Bos taurus MRPL38 Large ribosomal subunit protein mL38

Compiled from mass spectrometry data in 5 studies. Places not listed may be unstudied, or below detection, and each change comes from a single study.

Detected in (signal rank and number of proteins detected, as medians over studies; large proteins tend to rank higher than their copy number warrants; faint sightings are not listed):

- MDBK cells (Bos taurus with Caprine alphaherpesvirus 1)  rank 1300 of 3100 (1 study)
- MDBK cells  rank 1400 of 3100 (1 study)
- kidney  rank 2200 of 5200 (1 study)
- granulosa cells  rank 2100 of 4100 (1 study)
- myoblasts  rank 2400 of 4800 (1 study)

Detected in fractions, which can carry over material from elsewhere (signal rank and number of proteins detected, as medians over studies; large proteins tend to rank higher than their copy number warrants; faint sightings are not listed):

- heart, mitochondria  rank 930 of 3500 (1 study)